Methionine--tRNA ligase (metG) in Escherichia coli

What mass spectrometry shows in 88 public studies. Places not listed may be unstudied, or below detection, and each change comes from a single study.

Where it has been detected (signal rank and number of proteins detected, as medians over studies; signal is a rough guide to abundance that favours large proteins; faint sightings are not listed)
cultured cells (Escherichia coli with Escherichia virus T7): no. 110 of 2700 (1 study)
cultured cells (Escherichia coli with Piromyces finnis): no. 120 of 1600 (1 study)
bdelloplasts (Escherichia coli with Bdellovibrio bacteriovorus): no. 120 of 670 (1 study)
cultured cells (Escherichia coli with Eggerthella lenta): no. 180 of 1300 (1 study)
cultured cells: no. 220 of 1600 (72 studies, middle half 150 to 340)
adhered cells: no. 210 of 1000 (1 study)
biofilm: no. 320 of 2100 (2 studies, 300 to 340)
cultured cells (Escherichia coli with Escherichia phage hildybeyeler): no. 480 of 2400 (1 study)
SNU-C5 cells (Homo sapiens with Escherichia coli): no. 3500 of 9100 (1 study)

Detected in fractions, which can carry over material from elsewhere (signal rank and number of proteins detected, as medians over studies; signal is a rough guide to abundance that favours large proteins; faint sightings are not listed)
cultured cells, OOPS interphase: no. 44 of 1100 (1 study)
cultured cells, 30S ribosomal particles: no. 89 of 1000 (1 study)
culture medium (Escherichia phage lambda with Escherichia coli): no. 140 of 1500 (1 study)
cultured cells, 20S particles: no. 130 of 1100 (1 study)
cultured cells, soluble high molecular weight fraction: no. 190 of 1800 (1 study)
cultured cells, membrane vesicles, gradient fraction 8: no. 210 of 2000 (1 study)
cultured cells, membrane vesicles: no. 190 of 1500 (1 study)
cultured cells, 40S particles: no. 180 of 1000 (1 study)
cultured cells, membrane vesicles, gradient fraction 10: no. 190 of 1100 (1 study)
cultured cells, membrane vesicles, gradient fraction 7: no. 280 of 2000 (1 study)
cultured cells, inclusion bodies: no. 220 of 1100 (1 study)
cultured cells, Tris-soluble fraction: no. 200 of 830 (1 study)
cultured cells, soluble fraction: no. 320 of 2100 (1 study)
cultured cells, membrane vesicles, gradient fraction 11: no. 320 of 1900 (1 study)
cultured cells, insoluble fraction: no. 250 of 1100 (3 studies, 100 to 640)
cultured cells, membranes: no. 360 of 2000 (1 study)
cultured cells, 50S ribosomal particles: no. 250 of 860 (1 study)
cultured cells, membrane vesicles, gradient fraction 6: no. 390 of 2000 (1 study)
cultured cells, protein aggregates: no. 490 of 2400 (1 study)
cultured cells, membrane vesicles, gradient fraction 5: no. 480 of 2000 (1 study)
cultured cells, membrane vesicles, gradient fraction 3: no. 460 of 1600 (1 study)
cultured cells, membrane vesicles, gradient fraction 4: no. 530 of 2000 (1 study)

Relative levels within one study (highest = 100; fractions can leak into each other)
fractions of cultured cells: membrane vesicles, gradient fraction 8 100, membrane vesicles 94, membrane vesicles, gradient fraction 7 77, membrane vesicles, gradient fraction 10 74, down to membrane vesicles, gradient fraction 3 47
fractions of cultured cells: Tris-soluble fraction 100, Tris/Triton X-100-soluble fraction 9

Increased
90 min outgrowth vs stationary phase (0 min) — Escherichia coli K-12 cells growing in LB — 2.3× (n=2)
RNase digestion vs no RNase — OOPS interphase (protein-RNA adducts) from UV-cross-linked Escherichia coli cells — 1.7× (n=4)
Resc4 expression vs natural metC expression — soluble fraction of E. coli delta metC cells grown in minimal medium to stationary phase — 1.8× (n=3)
EPEC-0 infection (2 h) vs uninfected — human SNU-C5 colorectal cancer cells — 5.1× (n=2)
EPEC-1 infection (2 h) vs uninfected — human SNU-C5 colorectal cancer cells — 25× (n=2)
EPEC-2 infection (2 h) vs uninfected — human SNU-C5 colorectal cancer cells — 20× (n=2)
EPEC-1 TirAA infection (2 h) vs uninfected — human SNU-C5 colorectal cancer cells — 30× (n=2)

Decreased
L31 deletion vs wild type — Escherichia coli K-12 MG1655 cells — 1.8× (n=3)
sdsR deletion vs wild type — Escherichia coli K-12 MG1655 cells grown in Gutnick minimal medium and nitrogen-starved for 24 h — 2× (n=3)
mnmA deletion vs wild type — Escherichia coli BW25113 cells grown anaerobically in LB with nitrate — 1.5× (n=3)

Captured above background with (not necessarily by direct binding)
phosphohistidine analog probe pull-down vs methyl control probe pull-down — photoaffinity probe streptavidin pull-downs from Escherichia coli K-12 lysate — 2.6× (n=3)

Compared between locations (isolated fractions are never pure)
Tris/Triton X-100-soluble fraction vs Tris-soluble fraction — Escherichia coli K-12 MG1655 cells grown in LB to early stationary phase — 7.7× lower (n=3)
outer membrane vesicles vs parent whole bacteria — Escherichia coli cultured cells — 3.6× lower (n=3)